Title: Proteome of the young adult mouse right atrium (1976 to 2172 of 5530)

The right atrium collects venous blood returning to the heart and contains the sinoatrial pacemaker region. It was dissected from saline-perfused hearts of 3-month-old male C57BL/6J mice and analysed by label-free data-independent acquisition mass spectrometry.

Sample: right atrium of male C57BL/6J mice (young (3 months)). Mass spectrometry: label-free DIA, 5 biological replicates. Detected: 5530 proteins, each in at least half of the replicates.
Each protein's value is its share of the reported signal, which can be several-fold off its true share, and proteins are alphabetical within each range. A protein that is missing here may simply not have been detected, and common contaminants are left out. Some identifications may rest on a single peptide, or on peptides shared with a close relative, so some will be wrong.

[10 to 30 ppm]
Gene	Description
Abcc9	ATP-binding cassette sub-family C member 9
Abhd14b	Putative protein-lysine deacylase ABHD14B
Adam10	Disintegrin and metalloproteinase domain-containing protein 10
Adck1	AarF domain-containing protein kinase 1
Adcy6	Adenylate cyclase type 6
Afdn	Afadin
Agrn	Agrin
Ahcyl1	S-adenosylhomocysteine hydrolase-like protein 1
Alas1	5-aminolevulinate synthase, non-specific, mitochondrial
Aldoc	Fructose-bisphosphate aldolase C
Ankrd1	Ankyrin repeat domain-containing protein 1
Api5	Apoptosis inhibitor 5
Araf	Serine/threonine-protein kinase A-Raf
Arih1	E3 ubiquitin-protein ligase ARIH1
Armc10	Armadillo repeat-containing protein 10
Atxn2	Ataxin-2
Babam2	BRISC and BRCA1-A complex member 2
Bag6	Large proline-rich protein BAG6
Baz1b	Tyrosine-protein kinase BAZ1B
Bclaf1	Bcl-2-associated transcription factor 1
Ccar1	Cell division cycle and apoptosis regulator protein 1
Cd93	Complement component C1q receptor
Cdc23	Cell division cycle protein 23 homolog
Cdc5l	Cell division cycle 5-like protein
Cdh5	Cadherin-5
Cdk5	Cyclin-dependent kinase 5
Cfp	Properdin
Chchd6	MICOS complex subunit Mic25
Chmp1a	Charged multivesicular body protein 1a
Chmp2a	Charged multivesicular body protein 2a
Chmp2b	Charged multivesicular body protein 2b
Clasp2	CLIP-associating protein 2
Col12a1	Collagen alpha-1(XII) chain
Comp	Cartilage oligomeric matrix protein
Coq4	Ubiquinone biosynthesis protein COQ4 homolog, mitochondrial
Coro7	Coronin-7
Cox20	Cytochrome c oxidase assembly protein COX20, mitochondrial
Cox6a2	Cytochrome c oxidase subunit 6A2, mitochondrial
Crk	Adapter molecule crk
Csk	Tyrosine-protein kinase CSK
Ctbp1	C-terminal-binding protein 1
Ctps2	CTP synthase 2
Cul4a	Cullin-4A
Daam1	Disheveled-associated activator of morphogenesis 1
Dip2a	Disco-interacting protein 2 homolog A
Dmac2l	ATP synthase subunit s, mitochondrial
Dnajb11	DnaJ homolog subfamily B member 11
Dnajb6	DnaJ homolog subfamily B member 6
Dtymk	Thymidylate kinase
Eef1b	Elongation factor 1-beta
Eif1	Eukaryotic translation initiation factor 1
Eif1ax	Eukaryotic translation initiation factor 1A, X-chromosomal
Eif5b	Eukaryotic translation initiation factor 5B
Epn1	Epsin-1
Ermp1	Endoplasmic reticulum metallopeptidase 1
Esyt2	Extended synaptotagmin-2
F10	Coagulation factor X
FAM120A	Constitutive coactivator of PPAR-gamma-like protein 1
Fbxo40	F-box only protein 40
Fgl2	Fibroleukin
Foxred1	FAD-dependent oxidoreductase domain-containing protein 1
Fubp1	Far upstream element-binding protein 1
Fyco1	FYVE and coiled-coil domain-containing protein 1
Gja5	Gap junction alpha-5 protein
Gnaq	Guanine nucleotide-binding protein G(q) subunit alpha
Gstt2	Glutathione S-transferase theta-2
Guf1	Translation factor Guf1, mitochondrial
H2-K1	H-2 class I histocompatibility antigen, K-B alpha chain
H6pd	GDH/6PGL endoplasmic bifunctional protein
Hapln1	Hyaluronan and proteoglycan link protein 1
Hmgb3	High mobility group protein B3
Hmgcs2	Hydroxymethylglutaryl-CoA synthase, mitochondrial
Hnmt	Histamine N-methyltransferase
Hnrnpul1	Heterogeneous nuclear ribonucleoprotein U-like protein 1
Htatip2	Protein HTATIP2
Ipo5	Importin-5
Isg15	Ubiquitin-like protein ISG15
Itih1	Inter-alpha-trypsin inhibitor heavy chain H1
Ivns1abp	Influenza virus NS1A-binding protein homolog
Kcnj11	ATP-sensitive inward rectifier potassium channel 11
Kdm1a	Lysine-specific histone demethylase 1A
Kif1c	Kinesin-like protein KIF1C
Lactb	Serine beta-lactamase-like protein LACTB, mitochondrial
Lgmn	Legumain
Lrrc57	Leucine-rich repeat-containing protein 57
Lrrn4	Leucine-rich repeat neuronal protein 4
Lsm6	U6 snRNA-associated Sm-like protein LSm6
Lyn	Tyrosine-protein kinase Lyn
M6pr	Cation-dependent mannose-6-phosphate receptor
Mapk9	Mitogen-activated protein kinase 9
Mcat	Malonyl-CoA-acyl carrier protein transacylase, mitochondrial
Mcee	Methylmalonyl-CoA epimerase, mitochondrial
Metap1	Methionine aminopeptidase 1
Mgp	Matrix Gla protein
Mpp1	55 kDa erythrocyte membrane protein
Mrpl13	Large ribosomal subunit protein uL13m
Mrpl40	Large ribosomal subunit protein mL40
Mrps18b	Small ribosomal subunit protein mS40
Mybbp1a	Myb-binding protein 1A
Myof	Myoferlin
Nck1	SH2/SH3 adapter protein Nck1
Nckap1	Nck-associated protein 1
Ndufaf1	Complex I intermediate-associated protein 30, mitochondrial
Ndufaf3	NADH dehydrogenase [ubiquinone] 1 alpha subcomplex assembly factor 3
Nek7	Serine/threonine-protein kinase Nek7
Neurl2	Neuralized-like protein 2
Niban2	Protein Niban 2
Nid2	Nidogen-2
Npnt	Nephronectin
Nrdc	Nardilysin
Nudt13	NAD(P)H pyrophosphatase NUDT13, mitochondrial
Nudt2	Bis(5'-nucleosyl)-tetraphosphatase [asymmetrical]
Obsl1	Obscurin-like protein 1
P18528	Ig heavy chain V region 6.96
Pabpn1	Polyadenylate-binding protein 2
Parvb	Beta-parvin
Pbxip1	Pre-B-cell leukemia transcription factor-interacting protein 1
Pcolce	Procollagen C-endopeptidase enhancer 1
Pdap1	28 kDa heat- and acid-stable phosphoprotein
Pdp1	[Pyruvate dehydrogenase [acetyl-transferring]]-phosphatase 1, mitochondrial
Pdxdc1	Pyridoxal-dependent decarboxylase domain-containing protein 1
Pdxk	Pyridoxal kinase
Phka1	Phosphorylase b kinase regulatory subunit alpha, skeletal muscle isoform
Plaat3	Phospholipase A and acyltransferase 3
Plxnb2	Plexin-B2
Pnn	Pinin
Poglut1	Protein O-glucosyltransferase 1
Ppip5k2	Inositol hexakisphosphate and diphosphoinositol-pentakisphosphate kinase 2
Ppp1r13l	RelA-associated inhibitor
Ppp2r5a	Serine/threonine-protein phosphatase 2A 56 kDa regulatory subunit alpha isoform
Ppp2r5c	Serine/threonine-protein phosphatase 2A 56 kDa regulatory subunit gamma isoform
Prkaa1	5'-AMP-activated protein kinase catalytic subunit alpha-1
Prkcd	Protein kinase C delta type
Prkg1	cGMP-dependent protein kinase 1
Prl8a9	Prolactin-8A9
Prpf40a	Pre-mRNA-processing factor 40 homolog A
Psip1	PC4 and SFRS1-interacting protein
Psmb10	Proteasome subunit beta type-10
Psmd14	26S proteasome non-ATPase regulatory subunit 14
Ptpra	Receptor-type tyrosine-protein phosphatase alpha
Pxmp2	Peroxisomal membrane protein 2
Pym1	Partner of Y14 and mago
QNG1	Queuosine 5'-phosphate N-glycosylase/hydrolase
Raly	RNA-binding protein Raly
Rars2	Probable arginine--tRNA ligase, mitochondrial
Rbm24/Rbm38	RNA-binding protein 24
Rbp1	Retinol-binding protein 1
Rbp4	Retinol-binding protein 4
Rgs6	Regulator of G-protein signaling 6
RtcA	RNA 3'-terminal phosphate cyclase
Sae1	SUMO-activating enzyme subunit 1
Scfd1	Sec1 family domain-containing protein 1
Serpina3m	Serine protease inhibitor A3M
Sf3a2	Splicing factor 3A subunit 2
Sh3bgrl3	SH3 domain-binding glutamic acid-rich-like protein 3
Sh3glb2	Endophilin-B2
Slc12a4	Solute carrier family 12 member 4
Slc25a10	Mitochondrial dicarboxylate carrier
Slc25a24	Mitochondrial adenyl nucleotide antiporter SLC25A24
Slc25a35	Solute carrier family 25 member 35
Smad2	Mothers against decapentaplegic homolog 2
Smap2	Stromal membrane-associated protein 2
Smc1a	Structural maintenance of chromosomes protein 1A
Smpd2	Sphingomyelin phosphodiesterase 2
Smu1	WD40 repeat-containing protein SMU1
Snw1	SNW domain-containing protein 1
Snx17	Sorting nexin-17
Srrm2	Serine/arginine repetitive matrix protein 2
Stk38	Serine/threonine-protein kinase 38
Strap	Serine-threonine kinase receptor-associated protein
Suox	Sulfite oxidase, mitochondrial
Surf1	Surfeit locus protein 1
Syk	Tyrosine-protein kinase SYK
Tars3	Threonine--tRNA ligase 2, cytoplasmic
Tbc1d22a	TBC1 domain family member 22A
Tbl2	Transducin beta-like protein 2
Tgfb1i1	Transforming growth factor beta-1-induced transcript 1 protein
Thnsl1	Threonine synthase-like 1
Thnsl2	Threonine synthase-like 2
Timm9	Mitochondrial import inner membrane translocase subunit Tim9
Tmed4	Transmembrane emp24 domain-containing protein 4
Tnks1bp1	182 kDa tankyrase-1-binding protein
Tpm2	Tropomyosin beta chain
Trmt10c	tRNA methyltransferase 10 homolog C
Tspan9	Tetraspanin-9
Tubb1	Tubulin beta-1 chain
Tubg1	Tubulin gamma-1 chain
Ubl4a	Ubiquitin-like protein 4A
Vars2	Valine--tRNA ligase, mitochondrial
Vkorc1l1	Vitamin K epoxide reductase complex subunit 1-like protein 1
Vps13c	Intermembrane lipid transfer protein VPS13C
Vti1b	Vesicle transport through interaction with t-SNAREs homolog 1B
Vwa1	von Willebrand factor A domain-containing protein 1
Wnk1	Serine/threonine-protein kinase WNK1
Xpo7	Exportin-7
Yars2	Tyrosine--tRNA ligase, mitochondrial
Zfpl1	Zinc finger protein-like 1